Proteome of the human SET-2 leukemia cell line (1 to 394 of 5919)

SET-2 is a human leukemia cell line derived from the megakaryoblastic transformation of essential thrombocythemia, a myeloproliferative neoplasm. Its whole-cell proteome was measured by label-free mass spectrometry within a panel of leukemia lines.

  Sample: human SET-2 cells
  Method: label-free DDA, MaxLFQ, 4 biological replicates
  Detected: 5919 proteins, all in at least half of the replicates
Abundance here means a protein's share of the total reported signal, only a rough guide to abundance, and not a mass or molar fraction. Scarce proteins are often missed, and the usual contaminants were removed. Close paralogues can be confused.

gene	accession	name	amount (%)
ACTG1	P63261	Actin, cytoplasmic 2	1.7
EEF1A1/EEF1A1P5	P68104	Elongation factor 1-alpha 1	1.1
HSP90AB1	P08238	Heat shock protein HSP 90-beta	0.89
ENO1	P06733	Alpha-enolase	0.89
H2BC4/H2BC12/H2BC12L/…	P62807	Histone H2B type 1-C/E/F/G/I	0.87
HSPA8	P11142	Heat shock cognate 71 kDa protein	0.86
GAPDH	P04406	Glyceraldehyde-3-phosphate dehydrogenase	0.85
H2AC18/H2AC20	Q6FI13	Histone H2A type 2-A	0.8
TUBB	P07437	Tubulin beta chain	0.79
HSPD1	P10809	60 kDa heat shock protein, mitochondrial	0.77
NCL	P19338	Nucleolin	0.65
HNRNPA2B1	P22626	Heterogeneous nuclear ribonucleoproteins A2/B1	0.62
MSN	P26038	Moesin	0.6
TUBA1B	P68363	Tubulin alpha-1B chain	0.59
ALDOA	P04075	Fructose-bisphosphate aldolase A	0.55
FLNA	P21333	Filamin-A	0.53
FASN	P49327	Fatty acid synthase	0.52
ACTN4	O43707	Alpha-actinin-4	0.52
PFN1	P07737	Profilin-1	0.51
PKM	P14618	Pyruvate kinase PKM	0.46
H4C1	P62805	Histone H4	0.45
EEF2	P13639	Elongation factor 2	0.42
HSPA5	P11021	Endoplasmic reticulum chaperone BiP	0.41
MYH9	P35579	Myosin-9	0.4
TPM3	P06753	Tropomyosin alpha-3 chain	0.39
YWHAE	P62258	14-3-3 protein epsilon	0.39
PDIA3	P30101	Protein disulfide-isomerase A3	0.39
CALR	P27797	Calreticulin	0.38
H1-2	P16403	Histone H1.2	0.36
PGK1	P00558	Phosphoglycerate kinase 1	0.36
CFL1	P23528	Cofilin-1	0.36
PPIA	P62937	Peptidyl-prolyl cis-trans isomerase A	0.35
HNRNPK	P61978	Heterogeneous nuclear ribonucleoprotein K	0.35
LCP1	P13796	Plastin-2	0.35
HSP90AA1	P07900	Heat shock protein HSP 90-alpha	0.35
HNRNPM	P52272	Heterogeneous nuclear ribonucleoprotein M	0.34
LDHB	P07195	L-lactate dehydrogenase B chain	0.32
PRDX1	Q06830	Peroxiredoxin-1	0.32
ALDH1A1	P00352	Aldehyde dehydrogenase 1A1	0.31
LDHA	P00338	L-lactate dehydrogenase A chain	0.31
PRKDC	P78527	DNA-dependent protein kinase catalytic subunit	0.31
TLN1	Q9Y490	Talin-1	0.31
STIP1	P31948	Stress-induced-phosphoprotein 1	0.29
CA1	P00915	Carbonic anhydrase 1	0.29
HSP90B1	P14625	Endoplasmin	0.27
EEF1G	P26641	Elongation factor 1-gamma	0.27
LRPPRC	P42704	Leucine-rich PPR motif-containing protein, mitochondrial	0.25
NPM1	P06748	Nucleophosmin	0.25
HNRNPU	Q00839	Heterogeneous nuclear ribonucleoprotein U	0.25
TKT	P29401	Transketolase	0.25
P4HB	P07237	Protein disulfide-isomerase	0.24
VIM	P08670	Vimentin	0.23
DYNC1H1	Q14204	Cytoplasmic dynein 1 heavy chain 1	0.23
NME2	P22392	Nucleoside diphosphate kinase B	0.23
HSPA9	P38646	Stress-70 protein, mitochondrial	0.23
HNRNPA1	P09651	Heterogeneous nuclear ribonucleoprotein A1	0.23
UBA1	P22314	Ubiquitin-like modifier-activating enzyme 1	0.23
S100A4	P26447	Protein S100-A4	0.22
TRIM28	Q13263	Transcription intermediary factor 1-beta	0.22
CALM1	E7EMB3	Calmodulin	0.22
NASP	P49321	Nuclear autoantigenic sperm protein	0.22
MDH2	P40926	Malate dehydrogenase, mitochondrial	0.21
GPI	P06744	Glucose-6-phosphate isomerase	0.21
HNRNPC	P07910	Heterogeneous nuclear ribonucleoproteins C1/C2	0.2
TAGLN2	P37802	Transgelin-2	0.2
PGD	P52209	6-phosphogluconate dehydrogenase, decarboxylating	0.2
CLTC	Q00610	Clathrin heavy chain 1	0.2
TFRC	P02786	Transferrin receptor protein 1	0.2
EIF4A1	P60842	Eukaryotic initiation factor 4A-I	0.19
ATP5F1B	P06576	ATP synthase F(1) complex subunit beta, mitochondrial	0.19
KPNB1	Q14974	Importin subunit beta-1	0.19
ACLY	P53396	ATP-citrate synthase	0.19
H1-5	P16401	Histone H1.5	0.19
XRCC6	P12956	X-ray repair cross-complementing protein 6	0.19
FSCN1	Q16658	Fascin	0.19
DDX5	P17844	Probable ATP-dependent RNA helicase DDX5	0.19
ARHGDIB	P52566	Rho GDP-dissociation inhibitor 2	0.18
TPI1	P60174	Triosephosphate isomerase	0.18
SFPQ	P23246	Splicing factor, proline- and glutamine-rich	0.18
MTHFD1	P11586	C-1-tetrahydrofolate synthase, cytoplasmic	0.18
SLC25A6	P12236	ADP/ATP translocase 3	0.18
CCT8	P50990	T-complex protein 1 subunit theta	0.18
UROD	P06132	Uroporphyrinogen decarboxylase	0.18
YWHAZ	P63104	14-3-3 protein zeta/delta	0.18
HNRNPD	Q14103	Heterogeneous nuclear ribonucleoprotein D0	0.18
RPS27A	P62979	Ubiquitin-ribosomal protein eS31 fusion protein	0.17
ILF3	Q12906	Interleukin enhancer-binding factor 3	0.17
RPL6	Q02878	Large ribosomal subunit protein eL6	0.17
XRCC5	P13010	X-ray repair cross-complementing protein 5	0.17
MYH10	P35580	Myosin-10	0.17
HNRNPL	P14866	Heterogeneous nuclear ribonucleoprotein L	0.17
DHX9	Q08211	ATP-dependent RNA helicase A	0.17
PARK7	Q99497	Parkinson disease protein 7	0.17
MCM3	P25205	DNA replication licensing factor MCM3	0.17
CCT2	P78371	T-complex protein 1 subunit beta	0.17
RPL3	P39023	Large ribosomal subunit protein uL3	0.17
ATP5F1A	P25705	ATP synthase F(1) complex subunit alpha, mitochondrial	0.16
GANAB	Q14697	Neutral alpha-glucosidase AB	0.16
S100A6	P06703	Protein S100-A6	0.16
RPS4X	P62701	Small ribosomal subunit protein eS4, X isoform	0.16
EIF3A	Q14152	Eukaryotic translation initiation factor 3 subunit A	0.16
RPN1	P04843	Dolichyl-diphosphooligosaccharide--protein glycosyltransferase subunit 1	0.16
MCM4	P33991	DNA replication licensing factor MCM4	0.15
STAT1	P42224	Signal transducer and activator of transcription 1-alpha/beta	0.15
RPS3A	P61247	Small ribosomal subunit protein eS1	0.15
SERBP1	Q8NC51	SERPINE1 mRNA-binding protein 1	0.15
PGAM1	P18669	Phosphoglycerate mutase 1	0.15
H3C15	Q71DI3	Histone H3.2	0.15
TCP1	P17987	T-complex protein 1 subunit alpha	0.15
PTBP1	P26599	Polypyrimidine tract-binding protein 1	0.15
CAP1	Q01518	Adenylyl cyclase-associated protein 1	0.15
AARS1	P49588	Alanine--tRNA ligase, cytoplasmic	0.15
BLVRB	P30043	Flavin reductase (NADPH)	0.15
PARP1	P09874	Poly [ADP-ribose] polymerase 1	0.15
ACTN1	P12814	Alpha-actinin-1	0.15
YWHAG	P61981	14-3-3 protein gamma	0.15
PSME1	Q06323	Proteasome activator complex subunit 1	0.14
CCT3	P49368	T-complex protein 1 subunit gamma	0.14
CSE1L	P55060	Exportin-2	0.14
HMGB1/HMGB1P1	P09429	High mobility group protein B1	0.14
TALDO1	P37837	Transaldolase	0.14
HMGB2	P26583	High mobility group protein B2	0.14
PABPC1	P11940	Polyadenylate-binding protein 1	0.14
RAN	P62826	GTP-binding nuclear protein Ran	0.14
CKB	P12277	Creatine kinase B-type	0.14
PDIA6	Q15084	Protein disulfide-isomerase A6	0.14
PPP2R1A	P30153	Serine/threonine-protein phosphatase 2A 65 kDa regulatory subunit A alpha isoform	0.14
ATIC	P31939	Bifunctional purine biosynthesis protein ATIC	0.14
RPL4	P36578	Large ribosomal subunit protein uL4	0.14
EIF5A/EIF5AL1	P63241	Eukaryotic translation initiation factor 5A-1	0.14
GART	P22102	Trifunctional purine biosynthetic protein adenosine-3	0.14
CCT6A	P40227	T-complex protein 1 subunit zeta	0.13
CCT4	P50991	T-complex protein 1 subunit delta	0.13
LMNA	P02545	Prelamin-A/C	0.13
CCT5	P48643	T-complex protein 1 subunit epsilon	0.13
HNRNPA3	P51991	Heterogeneous nuclear ribonucleoprotein A3	0.13
MATR3	A8MXP9	Matrin-3	0.13
MCM6	Q14566	DNA replication licensing factor MCM6	0.13
SYNCRIP	O60506	Heterogeneous nuclear ribonucleoprotein Q	0.13
GCN1	Q92616	Stalled ribosome sensor GCN1	0.13
RPS3	P23396	Small ribosomal subunit protein uS3	0.13
FERMT3	Q86UX7	Fermitin family homolog 3	0.13
PTMA	P06454	Prothymosin alpha	0.13
COTL1	Q14019	Coactosin-like protein	0.13
VCP	P55072	Transitional endoplasmic reticulum ATPase	0.13
MCM7	P33993	DNA replication licensing factor MCM7	0.13
PRDX6	P30041	Peroxiredoxin-6	0.13
GDI2	P50395	Rab GDP dissociation inhibitor beta	0.13
PFKL	P17858	ATP-dependent 6-phosphofructokinase, liver type	0.13
IPO5	O00410	Importin-5	0.12
RPS19	P39019	Small ribosomal subunit protein eS19	0.12
RPL7	P18124	Large ribosomal subunit protein uL30	0.12
TPT1	P13693	Translationally-controlled tumor protein	0.12
PHB1	P35232	Prohibitin 1	0.12
WARS1	P23381	Tryptophan--tRNA ligase, cytoplasmic	0.12
RBMX	P38159	RNA-binding motif protein, X chromosome	0.12
TUFM	P49411	Elongation factor Tu, mitochondrial	0.12
RAB11A	P62491	Ras-related protein Rab-11A	0.12
SSB	P05455	Lupus La protein	0.12
HNRNPH1	P31943	Heterogeneous nuclear ribonucleoprotein H	0.12
CANX	P27824	Calnexin	0.12
RPS2	P15880	Small ribosomal subunit protein uS5	0.12
TMSB4X	P62328	Thymosin beta-4	0.12
DDX39B	Q13838	Spliceosome RNA helicase DDX39B	0.12
EEF1D	P29692	Elongation factor 1-delta	0.12
SF3B1	O75533	Splicing factor 3B subunit 1	0.12
ANXA5	P08758	Annexin A5	0.12
CCT7	Q99832	T-complex protein 1 subunit eta	0.11
EEF1B2	P24534	Elongation factor 1-beta	0.11
SET	Q01105	Protein SET	0.11
SPTAN1	Q13813	Spectrin alpha chain, non-erythrocytic 1	0.11
HSPA1A	V9GZ37	Heat shock 70 kDa protein 1A	0.11
IMPDH2	P12268	Inosine-5'-monophosphate dehydrogenase 2	0.11
HADHA	P40939	Trifunctional enzyme subunit alpha, mitochondrial	0.11
WDR1	O75083	WD repeat-containing protein 1	0.11
ESYT1	Q9BSJ8	Extended synaptotagmin-1	0.11
RPLP0/RPLP0P6	P05388	Large ribosomal subunit protein uL10	0.11
TGM2	P21980	Protein-glutamine gamma-glutamyltransferase 2	0.1
MCM5	P33992	DNA replication licensing factor MCM5	0.1
EPRS1	P07814	Bifunctional glutamate/proline--tRNA ligase	0.1
DDX21	Q9NR30	Nucleolar RNA helicase 2	0.1
NONO	Q15233	Non-POU domain-containing octamer-binding protein	0.1
ANP32A	P39687	Acidic leucine-rich nuclear phosphoprotein 32 family member A	0.1
PCBP1	Q15365	Poly(rC)-binding protein 1	0.1
ETFA	P13804	Electron transfer flavoprotein subunit alpha, mitochondrial	0.1
RPS9	P46781	Small ribosomal subunit protein uS4	0.1
GSTP1	P09211	Glutathione S-transferase P	0.1
NUMA1	Q14980	Nuclear mitotic apparatus protein 1	0.1
RPL15	P61313	Large ribosomal subunit protein eL15	0.1
SNRNP200	O75643	U5 small nuclear ribonucleoprotein 200 kDa helicase	0.1
XPO1	O14980	Exportin-1	0.099
PSMD2	Q13200	26S proteasome non-ATPase regulatory subunit 2	0.099
HLA-A	P04439	HLA class I histocompatibility antigen, A alpha chain	0.098
RCC2	Q9P258	Protein RCC2	0.098
PRKCSH	P14314	Glucosidase 2 subunit beta	0.098
EIF4G1	Q04637	Eukaryotic translation initiation factor 4 gamma 1	0.098
FKBP4	Q02790	Peptidyl-prolyl cis-trans isomerase FKBP4	0.097
PAICS	P22234	Bifunctional phosphoribosylaminoimidazole carboxylase/phosphoribosylaminoimidazole succinocarboxamide synthetase	0.097
SPTBN1	Q01082	Spectrin beta chain, non-erythrocytic 1	0.097
ACTC1/ACTA1	P68032	Actin, alpha cardiac muscle 1	0.096
RPL8	P62917	Large ribosomal subunit protein uL2	0.095
VCL	P18206	Vinculin	0.095
SERPINB1	P30740	Leukocyte elastase inhibitor	0.095
RPL17	P18621	Large ribosomal subunit protein uL22	0.094
TUBB4B	P68371	Tubulin beta-4B chain	0.093
GATD3	P0DPI2	Glutamine amidotransferase-like class 1 domain-containing protein 3, mitochondrial	0.093
SUPT16H	Q9Y5B9	FACT complex subunit SPT16	0.092
RPL10A	P62906	Large ribosomal subunit protein uL1	0.092
RPL7A	P62424	Large ribosomal subunit protein eL8	0.092
TPR	P12270	Nucleoprotein TPR	0.092
RPS7	P62081	Small ribosomal subunit protein eS7	0.092
IQGAP1	P46940	Ras GTPase-activating-like protein IQGAP1	0.092
MCM2	P49736	DNA replication licensing factor MCM2	0.091
TPM4	P67936	Tropomyosin alpha-4 chain	0.091
CAT	P04040	Catalase	0.091
THRAP3	Q9Y2W1	Thyroid hormone receptor-associated protein 3	0.09
RPS18	P62269	Small ribosomal subunit protein uS13	0.09
HYOU1	Q9Y4L1	Hypoxia up-regulated protein 1	0.089
RPL26	P61254	Large ribosomal subunit protein uL24	0.089
VAPA	Q9P0L0	Vesicle-associated membrane protein-associated protein A	0.088
ST13/ST13P5	P50502	Hsc70-interacting protein	0.088
RPL19	P84098	Large ribosomal subunit protein eL19	0.088
RPLP2	P05387	Large ribosomal subunit protein P2	0.088
FUBP1	Q96AE4	Far upstream element-binding protein 1	0.088
BANF1	O75531	Barrier-to-autointegration factor	0.088
LMNB1	P20700	Lamin-B1	0.087
B2M	P61769	Beta-2-microglobulin	0.087
RPS13	P62277	Small ribosomal subunit protein uS15	0.086
MACF1	H3BPE1	Microtubule actin crosslinking factor 1	0.086
PRDX3	P30048	Thioredoxin-dependent peroxide reductase, mitochondrial	0.085
EPB41L2	O43491	Band 4.1-like protein 2	0.085
CAND1	Q86VP6	Cullin-associated NEDD8-dissociated protein 1	0.085
PRPF8	Q6P2Q9	Pre-mRNA-processing-splicing factor 8	0.084
RPL13	P26373	Large ribosomal subunit protein eL13	0.084
TOP1	P11387	DNA topoisomerase 1	0.083
SHMT2	P34897	Serine hydroxymethyltransferase, mitochondrial	0.083
RPL5	P46777	Large ribosomal subunit protein uL18	0.083
ACO2	Q99798	Aconitate hydratase, mitochondrial	0.083
STMN1	P16949	Stathmin	0.082
MOB4	Q9Y3A3	MOB-like protein phocein	0.082
TOP2B	Q02880	DNA topoisomerase 2-beta	0.082
PA2G4	Q9UQ80	Proliferation-associated protein 2G4	0.082
DIAPH1	O60610	Protein diaphanous homolog 1	0.082
UBR4	Q5T4S7	E3 ubiquitin-protein ligase UBR4	0.082
RBBP4	Q09028	Histone-binding protein RBBP4	0.081
HNRNPUL2	Q1KMD3	Heterogeneous nuclear ribonucleoprotein U-like protein 2	0.08
MDH1	P40925	Malate dehydrogenase, cytoplasmic	0.08
DDX3X	O00571	ATP-dependent RNA helicase DDX3X	0.08
RPS10-NUDT3	S4R435	Small ribosomal subunit protein eS10	0.08
HMGN1	P05114	Non-histone chromosomal protein HMG-14	0.08
EIF4B	P23588	Eukaryotic translation initiation factor 4B	0.08
CSTB	P04080	Cystatin-B	0.079
HADHB	P55084	Trifunctional enzyme subunit beta, mitochondrial	0.079
SND1	Q7KZF4	Staphylococcal nuclease domain-containing protein 1	0.079
RBBP7	Q16576	Histone-binding protein RBBP7	0.078
SF3B2	Q13435	Splicing factor 3B subunit 2	0.078
CS	O75390	Citrate synthase, mitochondrial	0.078
CLIC1	O00299	Chloride intracellular channel protein 1	0.078
HNRNPH3	P31942	Heterogeneous nuclear ribonucleoprotein H3	0.078
HP1BP3	Q5SSJ5	Heterochromatin protein 1-binding protein 3	0.078
ANXA1	P04083	Annexin A1	0.078
DDX17	Q92841	Probable ATP-dependent RNA helicase DDX17	0.077
AHCY	P23526	Adenosylhomocysteinase	0.077
DDX1	Q92499	ATP-dependent RNA helicase DDX1	0.077
APOE	P02649	Apolipoprotein E	0.077
PDCD6IP	Q8WUM4	Programmed cell death 6-interacting protein	0.077
PPIB	P23284	Peptidyl-prolyl cis-trans isomerase B	0.077
HSPE1	P61604	10 kDa heat shock protein, mitochondrial	0.077
SRSF3	P84103	Serine/arginine-rich splicing factor 3	0.077
GMPS	P49915	GMP synthase [glutamine-hydrolyzing]	0.077
ELAVL1	Q15717	ELAV-like protein 1	0.076
RPSA	P08865	Small ribosomal subunit protein uS2	0.076
SPTA1	P02549	Spectrin alpha chain, erythrocytic 1	0.076
HSPA4	P34932	Heat shock 70 kDa protein 4	0.076
MACROH2A1	O75367	Core histone macro-H2A.1	0.076
YBX1	P67809	Y-box-binding protein 1	0.075
PEBP1	P30086	Phosphatidylethanolamine-binding protein 1	0.075
PCBP2	Q15366	Poly(rC)-binding protein 2	0.075
SF3B3	Q15393	Splicing factor 3B subunit 3	0.075
RTN1	Q16799	Reticulon-1	0.075
H2AZ2/H2AZ1	Q71UI9	Histone H2A.V	0.075
CYB5R3	P00387	NADH-cytochrome b5 reductase 3	0.074
RPN2	P04844	Dolichyl-diphosphooligosaccharide--protein glycosyltransferase subunit 2	0.074
HNRNPR	O43390	Heterogeneous nuclear ribonucleoprotein R	0.074
RAP1B/RAP1BL	P61224	Ras-related protein Rap-1b	0.074
SOD1	P00441	Superoxide dismutase [Cu-Zn]	0.073
TXNDC5	Q8NBS9	Thioredoxin domain-containing protein 5	0.072
GSTO1	P78417	Glutathione S-transferase omega-1	0.072
CAD	P27708	Multifunctional protein CAD	0.071
MYO1G	B0I1T2	Unconventional myosin-Ig	0.071
DARS1	P14868	Aspartate--tRNA ligase, cytoplasmic	0.071
HNRNPF	P52597	Heterogeneous nuclear ribonucleoprotein F	0.071
OAT	P04181	Ornithine aminotransferase, mitochondrial	0.071
UBE2N	P61088	Ubiquitin-conjugating enzyme E2 N	0.071
VASP	P50552	Vasodilator-stimulated phosphoprotein	0.071
RUVBL1	Q9Y265	RuvB-like 1	0.071
ILF2	Q12905	Interleukin enhancer-binding factor 2	0.07
VARS1	P26640	Valine--tRNA ligase	0.07
IDH2	P48735	Isocitrate dehydrogenase [NADP], mitochondrial	0.07
DDB1	Q16531	DNA damage-binding protein 1	0.069
PLEC	Q15149	Plectin	0.069
PCNA	P12004	Proliferating cell nuclear antigen	0.069
RPS25	P62851	Small ribosomal subunit protein eS25	0.069
SULT1A3	P50224	Sulfotransferase 1A3	0.069
DUT	P33316	Deoxyuridine 5'-triphosphate nucleotidohydrolase, mitochondrial	0.068
SRSF1	Q07955	Serine/arginine-rich splicing factor 1	0.068
GSPT1	P15170	Eukaryotic peptide chain release factor GTP-binding subunit ERF3A	0.068
EZR	P15311	Ezrin	0.068
LAP3	P28838	Cytosol aminopeptidase	0.067
CHD4	Q14839	Chromodomain-helicase-DNA-binding protein 4	0.067
YARS1	P54577	Tyrosine--tRNA ligase, cytoplasmic	0.067
EIF3C/EIF3CL	Q99613	Eukaryotic translation initiation factor 3 subunit C	0.067
PAK2	Q13177	Serine/threonine-protein kinase PAK 2	0.067
G6PD	P11413	Glucose-6-phosphate 1-dehydrogenase	0.066
FBL	P22087	rRNA 2'-O-methyltransferase fibrillarin	0.066
IMMT	Q16891	MICOS complex subunit MIC60	0.066
COPA	P53621	Coatomer subunit alpha	0.066
RPS5	P46782	Small ribosomal subunit protein uS7	0.066
GARS1	P41250	Glycine--tRNA ligase	0.066
RPL23A	P62750	Large ribosomal subunit protein uL23	0.066
PSME2	Q9UL46	Proteasome activator complex subunit 2	0.065
PSAP	P07602	Prosaposin	0.065
CAPZB	P47756	F-actin-capping protein subunit beta	0.065
PCMT1	P22061	Protein-L-isoaspartate(D-aspartate) O-methyltransferase	0.065
C1QBP	Q07021	Complement component 1 Q subcomponent-binding protein, mitochondrial	0.065
PHB2	Q99623	Prohibitin-2	0.064
SAE1	Q9UBE0	SUMO-activating enzyme subunit 1	0.064
CBX3	Q13185	Chromobox protein homolog 3	0.064
RPL11	P62913	Large ribosomal subunit protein uL5	0.064
OLA1	Q9NTK5	Obg-like ATPase 1	0.064
SDHA	P31040	Succinate dehydrogenase [ubiquinone] flavoprotein subunit, mitochondrial	0.064
PPA1	Q15181	Inorganic pyrophosphatase	0.063
HSPH1	Q92598	Heat shock protein 105 kDa	0.063
ACTR3	P61158	Actin-related protein 3	0.063
SF3A1	Q15459	Splicing factor 3A subunit 1	0.063
EFTUD2	Q15029	116 kDa U5 small nuclear ribonucleoprotein component	0.063
ACAT1	P24752	Acetyl-CoA acetyltransferase, mitochondrial	0.063
SP100	P23497	Nuclear autoantigen Sp-100	0.062
GOT2	P00505	Aspartate aminotransferase, mitochondrial	0.062
PNP	P00491	Purine nucleoside phosphorylase	0.062
G3BP2	Q9UN86	Ras GTPase-activating protein-binding protein 2	0.061
RPS21	P63220	Small ribosomal subunit protein eS21	0.061
PDCD4	Q53EL6	Programmed cell death protein 4	0.061
MYL4	P12829	Myosin light chain 4	0.061
IGF2BP1	Q9NZI8	Insulin-like growth factor 2 mRNA-binding protein 1	0.06
EIF3B	P55884	Eukaryotic translation initiation factor 3 subunit B	0.06
RPS17	P08708	Small ribosomal subunit protein eS17	0.06
KARS1	Q15046	Lysine--tRNA ligase	0.06
FUS	P35637	RNA-binding protein FUS	0.059
RPS20	P60866	Small ribosomal subunit protein uS10	0.059
DHX15	O43143	ATP-dependent RNA helicase DHX15	0.059
HUWE1	Q7Z6Z7	E3 ubiquitin-protein ligase HUWE1	0.059
ATP2A2	P16615	Sarcoplasmic/endoplasmic reticulum calcium ATPase 2	0.059
NIBAN2	Q96TA1	Protein Niban 2	0.059
RANBP2	P49792	E3 SUMO-protein ligase RanBP2	0.058
PSMC4	P43686	26S proteasome regulatory subunit 6B	0.058
NOLC1	Q14978	Nucleolar and coiled-body phosphoprotein 1	0.058
ABCE1	P61221	ATP-binding cassette sub-family E member 1	0.058
KHSRP	Q92945	Far upstream element-binding protein 2	0.058
EIF5B	O60841	Eukaryotic translation initiation factor 5B	0.057
DDOST	P39656	Dolichyl-diphosphooligosaccharide--protein glycosyltransferase 48 kDa subunit	0.057
LTA4H	P09960	Leukotriene A-4 hydrolase	0.057
NPEPPS	P55786	Puromycin-sensitive aminopeptidase	0.057
TRAP1	Q12931	Heat shock protein 75 kDa, mitochondrial	0.056
GLOD4	Q9HC38	Glyoxalase domain-containing protein 4	0.056
CAPN1	P07384	Calpain-1 catalytic subunit	0.056
RACK1	P63244	Small ribosomal subunit protein RACK1	0.056
PSMD1	Q99460	26S proteasome non-ATPase regulatory subunit 1	0.055
FLNB	O75369	Filamin-B	0.055
TXN	P10599	Thioredoxin	0.055
FH	P07954	Fumarate hydratase, mitochondrial	0.055
AKR1C1	Q04828	Aldo-keto reductase family 1 member C1	0.055
KTN1	Q86UP2	Kinectin	0.055
AP1B1	Q10567	AP-1 complex subunit beta-1	0.055
RPS16	P62249	Small ribosomal subunit protein uS9	0.055
PTPN6	P29350	Tyrosine-protein phosphatase non-receptor type 6	0.055
LRRC59	Q96AG4	Leucine-rich repeat-containing protein 59	0.055
RPS6	P62753	Small ribosomal subunit protein eS6	0.054
RUVBL2	Q9Y230	RuvB-like 2	0.054
TARS1	P26639	Threonine--tRNA ligase 1, cytoplasmic	0.054
SMC1A	Q14683	Structural maintenance of chromosomes protein 1A	0.054
PFKM	P08237	ATP-dependent 6-phosphofructokinase, muscle type	0.054
VDAC2	P45880	Non-selective voltage-gated ion channel VDAC2	0.054
RPL12	P30050	Large ribosomal subunit protein uL11	0.053
RPL31	P62899	Large ribosomal subunit protein eL31	0.053
CMPK1	P30085	UMP-CMP kinase	0.053
MIF	P14174	Macrophage migration inhibitory factor	0.053
RPL18	Q07020	Large ribosomal subunit protein eL18	0.053
SMC3	Q9UQE7	Structural maintenance of chromosomes protein 3	0.053
PSMA5	P28066	Proteasome subunit alpha type-5	0.053
MAP4	E7EVA0	Microtubule-associated protein	0.053
RPS23	P62266	Small ribosomal subunit protein uS12	0.053
AK2	P54819	Adenylate kinase 2, mitochondrial	0.053
BCAP31	P51572	B-cell receptor-associated protein 31	0.052

Carbonic anhydrase 1, an erythroid-type enzyme, and aldehyde dehydrogenase 1A1 rank among the abundant proteins. This fits the mixed erythroid-megakaryocytic features of lines from this lineage.